# Zyx – Zyxin in Mesocricetus auratus [A0A1U8CFP2]

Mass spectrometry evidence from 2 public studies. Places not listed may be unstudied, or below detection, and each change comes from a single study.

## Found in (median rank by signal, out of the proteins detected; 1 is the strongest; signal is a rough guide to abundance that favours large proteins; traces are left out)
- inferior colliculus | no. 3000 of 5000 (1 study)
- BHK-21 cells | no. 3800 of 7000 (1 study)

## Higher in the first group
- 4 °C cold exposure vs 37 °C, in hamster BHK-21 fibroblast cells: 1.4× (n=4)